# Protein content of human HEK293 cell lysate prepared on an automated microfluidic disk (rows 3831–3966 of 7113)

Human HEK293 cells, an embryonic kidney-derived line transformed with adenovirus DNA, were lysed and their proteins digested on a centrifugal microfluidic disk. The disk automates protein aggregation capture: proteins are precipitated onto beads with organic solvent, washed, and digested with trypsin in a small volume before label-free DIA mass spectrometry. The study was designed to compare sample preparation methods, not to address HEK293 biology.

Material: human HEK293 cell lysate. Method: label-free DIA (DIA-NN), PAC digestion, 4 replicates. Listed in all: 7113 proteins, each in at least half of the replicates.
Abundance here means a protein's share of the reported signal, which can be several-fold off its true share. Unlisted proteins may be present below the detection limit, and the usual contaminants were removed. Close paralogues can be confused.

{"rank": 3831, "gene": "GTF2A1", "name": "Transcription initiation factor IIA subunit 1", "abundance (ppm)": 24}
{"rank": 3832, "gene": "SAMD1", "name": "Sterile alpha motif domain-containing protein 1", "abundance (ppm)": 24}
{"rank": 3833, "gene": "QPRT", "name": "Nicotinate-nucleotide pyrophosphorylase [carboxylating]", "abundance (ppm)": 24}
{"rank": 3834, "gene": "GNL3L", "name": "Guanine nucleotide-binding protein-like 3-like protein", "abundance (ppm)": 24}
{"rank": 3835, "gene": "CRLF3", "name": "Cytokine receptor-like factor 3", "abundance (ppm)": 24}
{"rank": 3836, "gene": "SYPL1", "name": "Synaptophysin-like protein 1", "abundance (ppm)": 24}
{"rank": 3837, "gene": "CCDC25", "name": "Coiled-coil domain-containing protein 25", "abundance (ppm)": 24}
{"rank": 3838, "gene": "CCDC134", "name": "Coiled-coil domain-containing protein 134", "abundance (ppm)": 24}
{"rank": 3839, "gene": "MAP4K5", "name": "Mitogen-activated protein kinase kinase kinase kinase 5", "abundance (ppm)": 24}
{"rank": 3840, "gene": "SLC12A7", "name": "Solute carrier family 12 member 7", "abundance (ppm)": 24}
{"rank": 3841, "gene": "CDKAL1", "name": "Threonylcarbamoyladenosine tRNA methylthiotransferase", "abundance (ppm)": 24}
{"rank": 3842, "gene": "TRIP6", "name": "Thyroid receptor-interacting protein 6", "abundance (ppm)": 24}
{"rank": 3843, "gene": "SYNJ2BP", "name": "Synaptojanin-2-binding protein", "abundance (ppm)": 24}
{"rank": 3844, "gene": "FUCA1", "name": "Tissue alpha-L-fucosidase", "abundance (ppm)": 24}
{"rank": 3845, "gene": "SACS", "name": "Sacsin", "abundance (ppm)": 24}
{"rank": 3846, "gene": "COX15", "name": "Heme A synthase COX15", "abundance (ppm)": 24}
{"rank": 3847, "gene": "RNF220", "name": "E3 ubiquitin-protein ligase RNF220", "abundance (ppm)": 24}
{"rank": 3848, "gene": "KMT2C", "name": "Histone-lysine N-methyltransferase 2C", "abundance (ppm)": 24}
{"rank": 3849, "gene": "METTL16", "name": "RNA N(6)-adenosine-methyltransferase METTL16", "abundance (ppm)": 24}
{"rank": 3850, "gene": "GLDC", "name": "Glycine dehydrogenase (decarboxylating), mitochondrial", "abundance (ppm)": 24}
{"rank": 3851, "gene": "FSAF1", "name": "40S small subunit processome assembly factor 1", "abundance (ppm)": 24}
{"rank": 3852, "gene": "PON2", "name": "Serum paraoxonase/arylesterase 2", "abundance (ppm)": 24}
{"rank": 3853, "gene": "FRG1", "name": "Protein FRG1", "abundance (ppm)": 24}
{"rank": 3854, "gene": "STX10", "name": "Syntaxin-10", "abundance (ppm)": 24}
{"rank": 3855, "gene": "MFN1", "name": "Mitofusin-1", "abundance (ppm)": 24}
{"rank": 3856, "gene": "HDDC3", "name": "Guanosine-3',5'-bis(diphosphate) 3'-pyrophosphohydrolase MESH1", "abundance (ppm)": 24}
{"rank": 3857, "gene": "STK38L", "name": "Serine/threonine-protein kinase 38-like", "abundance (ppm)": 24}
{"rank": 3858, "gene": "FNDC3A", "name": "Fibronectin type-III domain-containing protein 3A", "abundance (ppm)": 24}
{"rank": 3859, "gene": "KIF7", "name": "Kinesin-like protein KIF7", "abundance (ppm)": 24}
{"rank": 3860, "gene": "USP11", "name": "Ubiquitin carboxyl-terminal hydrolase 11", "abundance (ppm)": 24}
{"rank": 3861, "gene": "BCOR", "name": "BCL-6 corepressor", "abundance (ppm)": 24}
{"rank": 3862, "gene": "DCP1A", "name": "mRNA-decapping enzyme 1A", "abundance (ppm)": 24}
{"rank": 3863, "gene": "RIPOR1", "name": "Rho family-interacting cell polarization regulator 1", "abundance (ppm)": 23}
{"rank": 3864, "gene": "ZBTB48", "name": "Zinc finger and BTB domain-containing protein 48", "abundance (ppm)": 23}
{"rank": 3865, "gene": "BAG1", "name": "BAG family molecular chaperone regulator 1", "abundance (ppm)": 23}
{"rank": 3866, "gene": "HOXA10", "name": "Homeobox protein Hox-A10", "abundance (ppm)": 23}
{"rank": 3867, "gene": "ETHE1", "name": "Persulfide dioxygenase ETHE1, mitochondrial", "abundance (ppm)": 23}
{"rank": 3868, "gene": "USP28", "name": "Ubiquitin carboxyl-terminal hydrolase 28", "abundance (ppm)": 23}
{"rank": 3869, "gene": "FNBP4", "name": "Formin-binding protein 4", "abundance (ppm)": 23}
{"rank": 3870, "gene": "TMEM179B", "name": "Transmembrane protein 179B", "abundance (ppm)": 23}
{"rank": 3871, "gene": "GABARAP", "name": "Gamma-aminobutyric acid receptor-associated protein", "abundance (ppm)": 23}
{"rank": 3872, "gene": "BNIP1", "name": "Vesicle transport protein SEC20", "abundance (ppm)": 23}
{"rank": 3873, "gene": "POLR2J", "name": "DNA-directed RNA polymerase II subunit RPB11-a", "abundance (ppm)": 23}
{"rank": 3874, "gene": "CLASP1", "name": "CLIP-associating protein 1", "abundance (ppm)": 23}
{"rank": 3875, "gene": "TRADD", "name": "Tumor necrosis factor receptor type 1-associated DEATH domain protein", "abundance (ppm)": 23}
{"rank": 3876, "gene": "MVB12A", "name": "Multivesicular body subunit 12A", "abundance (ppm)": 23}
{"rank": 3877, "gene": "RAP1GDS1", "name": "Rap1 GTPase-GDP dissociation stimulator 1", "abundance (ppm)": 23}
{"rank": 3878, "gene": "EML2", "name": "Echinoderm microtubule-associated protein-like 2", "abundance (ppm)": 23}
{"rank": 3879, "gene": "BCKDK", "name": "Branched-chain alpha-ketoacid dehydrogenase kinase", "abundance (ppm)": 23}
{"rank": 3880, "gene": "BICD2", "name": "Protein bicaudal D homolog 2", "abundance (ppm)": 23}
{"rank": 3881, "gene": "PHKA1", "name": "Phosphorylase b kinase regulatory subunit alpha, skeletal muscle isoform", "abundance (ppm)": 23}
{"rank": 3882, "gene": "VAC14", "name": "Protein VAC14 homolog", "abundance (ppm)": 23}
{"rank": 3883, "gene": "KLHL11", "name": "Kelch-like protein 11", "abundance (ppm)": 23}
{"rank": 3884, "gene": "ABHD10", "name": "Palmitoyl-protein thioesterase ABHD10, mitochondrial", "abundance (ppm)": 23}
{"rank": 3885, "gene": "SCAF1", "name": "Splicing factor, arginine/serine-rich 19", "abundance (ppm)": 23}
{"rank": 3886, "gene": "CTU1", "name": "Cytoplasmic tRNA 2-thiolation protein 1", "abundance (ppm)": 23}
{"rank": 3887, "gene": "ARIH2", "name": "E3 ubiquitin-protein ligase ARIH2", "abundance (ppm)": 23}
{"rank": 3888, "gene": "SNF8", "name": "Vacuolar-sorting protein SNF8", "abundance (ppm)": 23}
{"rank": 3889, "gene": "SMC5", "name": "Structural maintenance of chromosomes protein 5", "abundance (ppm)": 23}
{"rank": 3890, "gene": "HECW2", "name": "E3 ubiquitin-protein ligase HECW2", "abundance (ppm)": 23}
{"rank": 3891, "gene": "ACOT13", "name": "Acyl-coenzyme A thioesterase 13", "abundance (ppm)": 23}
{"rank": 3892, "gene": "CYLD", "name": "Ubiquitin carboxyl-terminal hydrolase CYLD", "abundance (ppm)": 23}
{"rank": 3893, "gene": "ANAPC1", "name": "Anaphase-promoting complex subunit 1", "abundance (ppm)": 23}
{"rank": 3894, "gene": "BDH2", "name": "Dehydrogenase/reductase SDR family member 6", "abundance (ppm)": 23}
{"rank": 3895, "gene": "UBN2", "name": "Ubinuclein-2", "abundance (ppm)": 23}
{"rank": 3896, "gene": "GPRASP2", "name": "G-protein coupled receptor-associated sorting protein 2", "abundance (ppm)": 23}
{"rank": 3897, "gene": "RBM27", "name": "RNA-binding protein 27", "abundance (ppm)": 23}
{"rank": 3898, "gene": "CELF2", "name": "CUGBP Elav-like family member 2", "abundance (ppm)": 23}
{"rank": 3899, "gene": "HERC2", "name": "E3 ubiquitin-protein ligase HERC2", "abundance (ppm)": 23}
{"rank": 3900, "gene": "FAM3C", "name": "Protein FAM3C", "abundance (ppm)": 23}
{"rank": 3901, "gene": "HIC2", "name": "Hypermethylated in cancer 2 protein", "abundance (ppm)": 23}
{"rank": 3902, "gene": "CST3", "name": "Cystatin-C", "abundance (ppm)": 23}
{"rank": 3903, "gene": "SAR1B", "name": "Small COPII coat GTPase SAR1B", "abundance (ppm)": 23}
{"rank": 3904, "gene": "KDM4B", "name": "Lysine-specific demethylase 4B", "abundance (ppm)": 23}
{"rank": 3905, "gene": "ADA", "name": "Adenosine deaminase", "abundance (ppm)": 23}
{"rank": 3906, "gene": "ZHX3", "name": "Zinc fingers and homeoboxes protein 3", "abundance (ppm)": 23}
{"rank": 3907, "gene": "RGS10", "name": "Regulator of G-protein signaling 10", "abundance (ppm)": 23}
{"rank": 3908, "gene": "TSEN34", "name": "tRNA-splicing endonuclease subunit Sen34", "abundance (ppm)": 23}
{"rank": 3909, "gene": "CC2D1B", "name": "Coiled-coil and C2 domain-containing protein 1B", "abundance (ppm)": 23}
{"rank": 3910, "gene": "SCAF11", "name": "Protein SCAF11", "abundance (ppm)": 23}
{"rank": 3911, "gene": "CCDC59", "name": "Thyroid transcription factor 1-associated protein 26", "abundance (ppm)": 23}
{"rank": 3912, "gene": "BPTF", "name": "Nucleosome-remodeling factor subunit BPTF", "abundance (ppm)": 23}
{"rank": 3913, "gene": "INTS9", "name": "Integrator complex subunit 9", "abundance (ppm)": 23}
{"rank": 3914, "gene": "PTK2", "name": "Focal adhesion kinase 1", "abundance (ppm)": 23}
{"rank": 3915, "gene": "EXOC2", "name": "Exocyst complex component 2", "abundance (ppm)": 23}
{"rank": 3916, "gene": "MAPKAPK2", "name": "MAP kinase-activated protein kinase 2", "abundance (ppm)": 23}
{"rank": 3917, "gene": "RNF185", "name": "E3 ubiquitin-protein ligase RNF185", "abundance (ppm)": 23}
{"rank": 3918, "gene": "NCKIPSD", "name": "NCK-interacting protein with SH3 domain", "abundance (ppm)": 23}
{"rank": 3919, "gene": "SLC31A1", "name": "High affinity copper uptake protein 1", "abundance (ppm)": 23}
{"rank": 3920, "gene": "KNSTRN", "name": "Small kinetochore-associated protein", "abundance (ppm)": 23}
{"rank": 3921, "gene": "SETD1A", "name": "Histone-lysine N-methyltransferase SETD1A", "abundance (ppm)": 23}
{"rank": 3922, "gene": "SDR39U1", "name": "Epimerase family protein SDR39U1", "abundance (ppm)": 23}
{"rank": 3923, "gene": "FOXRED1", "name": "FAD-dependent oxidoreductase domain-containing protein 1", "abundance (ppm)": 23}
{"rank": 3924, "gene": "Mgu", "name": "Uroporphyrinogen-III synthase", "abundance (ppm)": 23}
{"rank": 3925, "gene": "RAB6B", "name": "Ras-related protein Rab-6B", "abundance (ppm)": 23}
{"rank": 3926, "gene": "UNC119", "name": "Protein unc-119 homolog A", "abundance (ppm)": 23}
{"rank": 3927, "gene": "NIPBL", "name": "Nipped-B-like protein", "abundance (ppm)": 23}
{"rank": 3928, "gene": "GRPEL2", "name": "GrpE protein homolog 2, mitochondrial", "abundance (ppm)": 23}
{"rank": 3929, "gene": "NAA16", "name": "N-alpha-acetyltransferase 16, NatA auxiliary subunit", "abundance (ppm)": 23}
{"rank": 3930, "gene": "DAG1", "name": "Dystroglycan 1", "abundance (ppm)": 23}
{"rank": 3931, "gene": "EXOSC3", "name": "Exosome complex component RRP40", "abundance (ppm)": 23}
{"rank": 3932, "gene": "HAUS1", "name": "HAUS augmin-like complex subunit 1", "abundance (ppm)": 23}
{"rank": 3933, "gene": "WASHC3", "name": "WASH complex subunit 3", "abundance (ppm)": 23}
{"rank": 3934, "gene": "GDPD1", "name": "Lysophospholipase D GDPD1", "abundance (ppm)": 23}
{"rank": 3935, "gene": "LEMD3", "name": "Inner nuclear membrane protein Man1", "abundance (ppm)": 23}
{"rank": 3936, "gene": "NDC80", "name": "Kinetochore protein NDC80 homolog", "abundance (ppm)": 23}
{"rank": 3937, "gene": "RETSAT", "name": "All-trans-retinol 13,14-reductase", "abundance (ppm)": 23}
{"rank": 3938, "gene": "CDC42BPB", "name": "Serine/threonine-protein kinase MRCK beta", "abundance (ppm)": 23}
{"rank": 3939, "gene": "SRFBP1", "name": "Serum response factor-binding protein 1", "abundance (ppm)": 23}
{"rank": 3940, "gene": "TAF12", "name": "Transcription initiation factor TFIID subunit 12", "abundance (ppm)": 23}
{"rank": 3941, "gene": "MRPL34", "name": "Large ribosomal subunit protein bL34m", "abundance (ppm)": 23}
{"rank": 3942, "gene": "CAND2", "name": "Cullin-associated NEDD8-dissociated protein 2", "abundance (ppm)": 23}
{"rank": 3943, "gene": "GCA", "name": "Grancalcin", "abundance (ppm)": 23}
{"rank": 3944, "gene": "WDR13", "name": "WD repeat-containing protein 13", "abundance (ppm)": 23}
{"rank": 3945, "gene": "TIMM29", "name": "Mitochondrial import inner membrane translocase subunit Tim29", "abundance (ppm)": 23}
{"rank": 3946, "gene": "NDUFB7", "name": "NADH dehydrogenase [ubiquinone] 1 beta subcomplex subunit 7", "abundance (ppm)": 23}
{"rank": 3947, "gene": "RING1", "name": "E3 ubiquitin-protein ligase RING1", "abundance (ppm)": 23}
{"rank": 3948, "gene": "RDH14", "name": "Retinol dehydrogenase 14", "abundance (ppm)": 23}
{"rank": 3949, "gene": "POLR2I", "name": "DNA-directed RNA polymerase II subunit RPB9", "abundance (ppm)": 23}
{"rank": 3950, "gene": "TMEM177", "name": "Transmembrane protein 177", "abundance (ppm)": 23}
{"rank": 3951, "gene": "Q6ZSR9", "name": "Uncharacterized protein FLJ45252", "abundance (ppm)": 23}
{"rank": 3952, "gene": "CTPS2", "name": "CTP synthase 2", "abundance (ppm)": 23}
{"rank": 3953, "gene": "RNF31", "name": "E3 ubiquitin-protein ligase RNF31", "abundance (ppm)": 23}
{"rank": 3954, "gene": "PRKAR2B", "name": "cAMP-dependent protein kinase type II-beta regulatory subunit", "abundance (ppm)": 23}
{"rank": 3955, "gene": "PRCP", "name": "Lysosomal Pro-X carboxypeptidase", "abundance (ppm)": 23}
{"rank": 3956, "gene": "IKBIP", "name": "Inhibitor of nuclear factor kappa-B kinase-interacting protein", "abundance (ppm)": 23}
{"rank": 3957, "gene": "GOSR2", "name": "Golgi SNAP receptor complex member 2", "abundance (ppm)": 23}
{"rank": 3958, "gene": "SLC25A26", "name": "Mitochondrial S-adenosylmethionine carrier protein", "abundance (ppm)": 23}
{"rank": 3959, "gene": "LIMD2", "name": "LIM domain-containing protein 2", "abundance (ppm)": 23}
{"rank": 3960, "gene": "TAB1", "name": "TGF-beta-activated kinase 1 and MAP3K7-binding protein 1", "abundance (ppm)": 23}
{"rank": 3961, "gene": "MAGI3", "name": "Membrane-associated guanylate kinase, WW and PDZ domain-containing protein 3", "abundance (ppm)": 23}
{"rank": 3962, "gene": "YTHDF1", "name": "YTH domain-containing family protein 1", "abundance (ppm)": 23}
{"rank": 3963, "gene": "FBRS", "name": "Probable fibrosin-1", "abundance (ppm)": 23}
{"rank": 3964, "gene": "PARD6B", "name": "Partitioning defective 6 homolog beta", "abundance (ppm)": 23}
{"rank": 3965, "gene": "MTR", "name": "Methionine synthase", "abundance (ppm)": 23}
{"rank": 3966, "gene": "AGTPBP1", "name": "Cytosolic carboxypeptidase 1", "abundance (ppm)": 23}